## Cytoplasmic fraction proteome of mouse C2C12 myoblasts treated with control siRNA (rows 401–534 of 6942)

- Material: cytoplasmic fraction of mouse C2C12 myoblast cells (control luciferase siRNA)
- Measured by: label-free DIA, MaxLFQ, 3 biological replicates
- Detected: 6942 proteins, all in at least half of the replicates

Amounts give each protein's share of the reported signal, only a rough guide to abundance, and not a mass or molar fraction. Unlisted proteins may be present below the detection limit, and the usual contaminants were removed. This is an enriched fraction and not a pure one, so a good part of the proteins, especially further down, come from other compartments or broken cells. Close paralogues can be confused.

401. Fkbp2 Peptidyl-prolyl cis-trans isomerase FKBP2 | 0.054%
402. Septin9 Septin-9 | 0.054%
403. Tubb4a Tubulin beta-4A chain | 0.054%
404. Rab10 Ras-related protein Rab-10 | 0.054%
405. Gstm1 Glutathione S-transferase Mu 1 | 0.054%
406. Eif3e Eukaryotic translation initiation factor 3 subunit E | 0.053%
407. Aars1 Alanine--tRNA ligase, cytoplasmic | 0.053%
408. Eif2s1 Eukaryotic translation initiation factor 2 subunit 1 | 0.053%
409. Ass1 Argininosuccinate synthase | 0.053%
410. Rrbp1 Ribosome-binding protein 1 | 0.053%
411. Vars1 Valine--tRNA ligase | 0.053%
412. Calu Calumenin | 0.053%
413. Ehd1 EH domain-containing protein 1 | 0.053%
414. Kif5b Kinesin-1 heavy chain | 0.053%
415. Eif4a2 Eukaryotic initiation factor 4A-II | 0.053%
416. Strap Serine-threonine kinase receptor-associated protein | 0.053%
417. Rars1 Arginine--tRNA ligase, cytoplasmic | 0.053%
418. Nono Non-POU domain-containing octamer-binding protein | 0.053%
419. Ranbp1 Ran-specific GTPase-activating protein | 0.052%
420. Mthfd1 C-1-tetrahydrofolate synthase, cytoplasmic | 0.052%
421. Acaa1a 3-ketoacyl-CoA thiolase A, peroxisomal | 0.052%
422. Capns1 Calpain small subunit 1 | 0.052%
423. Copb1 Coatomer subunit beta | 0.052%
424. Slc25a3 Solute carrier family 25 member 3 | 0.052%
425. Ezr Ezrin | 0.052%
426. Ehd4 EH domain-containing protein 4 | 0.052%
427. Pfkp ATP-dependent 6-phosphofructokinase, platelet type | 0.052%
428. Khsrp Far upstream element-binding protein 2 | 0.051%
429. Ppp2r5d Serine/threonine-protein phosphatase 2A 56 kDa regulatory subunit | 0.051%
430. Psmc6 26S proteasome regulatory subunit 10B | 0.051%
431. Atp5f1d ATP synthase F(1) complex subunit delta, mitochondrial | 0.051%
432. Sec31a Protein transport protein Sec31A | 0.051%
433. Atp5po ATP synthase peripheral stalk subunit OSCP, mitochondrial | 0.051%
434. Hnrnpa3 Heterogeneous nuclear ribonucleoprotein A3 | 0.051%
435. Psma1 Proteasome subunit alpha type-1 | 0.051%
436. Gpd2 Glycerol-3-phosphate dehydrogenase, mitochondrial | 0.051%
437. Tars1 Threonine--tRNA ligase 1, cytoplasmic | 0.051%
438. U2af2 Splicing factor U2AF 65 kDa subunit | 0.051%
439. H1-5 Histone H1.5 | 0.05%
440. Uap1l1 UDP-N-acetylhexosamine pyrophosphorylase-like protein 1 | 0.05%
441. Pdia4 Protein disulfide-isomerase A4 | 0.05%
442. Oat Ornithine aminotransferase, mitochondrial | 0.05%
443. Eif3d Eukaryotic translation initiation factor 3 subunit D | 0.05%
444. Yars1 Tyrosine--tRNA ligase, cytoplasmic | 0.05%
445. Acadl Long-chain specific acyl-CoA dehydrogenase, mitochondrial | 0.05%
446. Idh1 Isocitrate dehydrogenase [NADP] cytoplasmic | 0.05%
447. Eif3m Eukaryotic translation initiation factor 3 subunit M | 0.05%
448. Actn4 Alpha-actinin-4 | 0.049%
449. Ctsb Cathepsin B | 0.049%
450. Rps17 Small ribosomal subunit protein eS17 | 0.049%
451. Ube2d2 Ubiquitin-conjugating enzyme E2 D2 | 0.049%
452. Acat2 Acetyl-CoA acetyltransferase, cytosolic | 0.049%
453. Nans N-acetylneuraminate-9-phosphate synthase | 0.049%
454. Eif2s2 Eukaryotic translation initiation factor 2 subunit 2 | 0.049%
455. Tmed10 Transmembrane emp24 domain-containing protein 10 | 0.049%
456. Rbm3 RNA-binding protein 3 | 0.049%
457. Psma5 Proteasome subunit alpha type-5 | 0.049%
458. Abcf2 ATP-binding cassette sub-family F member 2 | 0.048%
459. Slc25a4 ADP/ATP translocase 1 | 0.048%
460. Fxr1 RNA-binding protein FXR1 | 0.048%
461. Psma4 Proteasome subunit alpha type-4 | 0.048%
462. Rtn4 Reticulon-4 | 0.048%
463. Esyt1 Extended synaptotagmin-1 | 0.048%
464. Etfb Electron transfer flavoprotein subunit beta | 0.048%
465. Sh3glb1 Endophilin-B1 | 0.048%
466. Dnaja1 DnaJ homolog subfamily A member 1 | 0.048%
467. Cdk1 Cyclin-dependent kinase 1 | 0.048%
468. Pgm5 Phosphoglucomutase-like protein 5 | 0.048%
469. Fus RNA-binding protein FUS | 0.048%
470. Ppp2cb Serine/threonine-protein phosphatase 2A catalytic subunit beta isoform | 0.047%
471. Hnrnpf Heterogeneous nuclear ribonucleoprotein F | 0.047%
472. Get3 ATPase GET3 | 0.047%
473. Ide Insulin-degrading enzyme | 0.047%
474. Hdlbp Vigilin | 0.047%
475. Abr Active breakpoint cluster region-related protein | 0.047%
476. Mcm3 DNA replication licensing factor MCM3 | 0.047%
477. Ddost Dolichyl-diphosphooligosaccharide--protein glycosyltransferase 48 kDa subunit | 0.047%
478. Hyou1 Hypoxia up-regulated protein 1 | 0.047%
479. Ppp1ca Serine/threonine-protein phosphatase PP1-alpha catalytic subunit | 0.046%
480. Sfpq Splicing factor, proline- and glutamine-rich | 0.046%
481. Psmc5 26S proteasome regulatory subunit 8 | 0.046%
482. Nudt21 Cleavage and polyadenylation specificity factor subunit 5 | 0.046%
483. Myo1c Unconventional myosin-Ic | 0.046%
484. Glrx3 Glutaredoxin-3 | 0.046%
485. Anxa7 Annexin A7 | 0.046%
486. Myg1 MYG1 exonuclease | 0.046%
487. Ttll12 Tubulin--tyrosine ligase-like protein 12 | 0.045%
488. Cars1 Cysteine--tRNA ligase, cytoplasmic | 0.045%
489. Acat1 Acetyl-CoA acetyltransferase, mitochondrial | 0.045%
490. Ppp1cb Serine/threonine-protein phosphatase PP1-beta catalytic subunit | 0.045%
491. Calm1 Calmodulin-1 | 0.045%
492. Kars1 Lysine--tRNA ligase | 0.045%
493. Uggt1 UDP-glucose:glycoprotein glucosyltransferase 1 | 0.045%
494. Ganab Neutral alpha-glucosidase AB | 0.045%
495. Psmc4 26S proteasome regulatory subunit 6B | 0.045%
496. Hadh Hydroxyacyl-coenzyme A dehydrogenase, mitochondrial | 0.045%
497. Snx9 Sorting nexin-9 | 0.045%
498. Eif3j1 Eukaryotic translation initiation factor 3 subunit J-A | 0.045%
499. Rab6a Ras-related protein Rab-6A | 0.045%
500. Rpl37a Large ribosomal subunit protein eL43 | 0.044%
501. Psmd13 26S proteasome non-ATPase regulatory subunit 13 | 0.044%
502. Ilk Scaffold protein ILK | 0.044%
503. Eif6 Eukaryotic translation initiation factor 6 | 0.044%
504. Ola1 Obg-like ATPase 1 | 0.044%
505. Txndc5 Thioredoxin domain-containing protein 5 | 0.044%
506. Sh3kbp1 SH3 domain-containing kinase-binding protein 1 | 0.044%
507. Ostf1 Osteoclast-stimulating factor 1 | 0.044%
508. Bsg Basigin | 0.044%
509. Crip1 Cysteine-rich protein 1 | 0.044%
510. Pycr3 Pyrroline-5-carboxylate reductase 3 | 0.043%
511. Psmd3 26S proteasome non-ATPase regulatory subunit 3 | 0.043%
512. Sub1 Activated RNA polymerase II transcriptional coactivator p15 | 0.043%
513. Hadha Trifunctional enzyme subunit alpha, mitochondrial | 0.043%
514. Cnn2 Calponin-2 | 0.043%
515. Dld Dihydrolipoyl dehydrogenase, mitochondrial | 0.043%
516. Pdlim5 PDZ and LIM domain protein 5 | 0.043%
517. Mmp14 Matrix metalloproteinase-14 | 0.043%
518. Kpna2 Importin subunit alpha-1 | 0.043%
519. Etf1 Eukaryotic peptide chain release factor subunit 1 | 0.043%
520. Capzb F-actin-capping protein subunit beta | 0.042%
521. Sec61g Protein transport protein Sec61 subunit gamma | 0.042%
522. Snrpd3 Small nuclear ribonucleoprotein Sm D3 | 0.042%
523. S100a6 Protein S100-A6 | 0.042%
524. Tmpo Lamina-associated polypeptide 2, isoforms alpha/zeta | 0.042%
525. Park7 Parkinson disease protein 7 homolog | 0.042%
526. Prkar1a cAMP-dependent protein kinase type I-alpha regulatory subunit | 0.042%
527. Ahsa1 Activator of 90 kDa heat shock protein ATPase homolog 1 | 0.042%
528. Ppid Peptidyl-prolyl cis-trans isomerase D | 0.042%
529. Baiap2 BAR/IMD domain-containing adapter protein 2 | 0.042%
530. Pacsin2 Protein kinase C and casein kinase substrate in neurons protein 2 | 0.042%
531. Serpinb1a Leukocyte elastase inhibitor A | 0.042%
532. Hm13 Signal peptide peptidase | 0.042%
533. Ddx39a ATP-dependent RNA helicase DDX39A | 0.042%
534. Hnrnpa0 Heterogeneous nuclear ribonucleoprotein A0 | 0.042%